**Saccharomyces cerevisiae MHT1, Homocysteine S-methyltransferase 1 [Q12525]**

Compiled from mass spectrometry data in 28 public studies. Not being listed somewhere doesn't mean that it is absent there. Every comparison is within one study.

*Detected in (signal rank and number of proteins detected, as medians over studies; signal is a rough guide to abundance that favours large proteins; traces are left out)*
- cultured cells: no. 1600 of 3500 (25 studies, middle half 1200 to 2400)

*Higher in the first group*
- two-compartment scale-down system with glucose gradients vs single well-mixed chemostat — glucose-limited chemostat cultures of Saccharomyces cerevisiae CEN.PK113-7D — 1.8× (n=18)
- Hsf1 depletion with Msn2/Msn4 deletion vs wild type, at 42 °C for 60 min — Saccharomyces cerevisiae cells — 1.8× (n=3)
- PAN3 deletion vs wild type — Saccharomyces cerevisiae cells — 1.5× (n=4)
- desiccated and rehydrated soluble fraction vs total lysate — clarified lysate of Saccharomyces cerevisiae BY4742 cells from log-phase culture — 1.6× (n=3)

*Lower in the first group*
- oleate vs glucose as carbon source — whole cells of Saccharomyces cerevisiae strain BY4741 — 2.6× (n=4)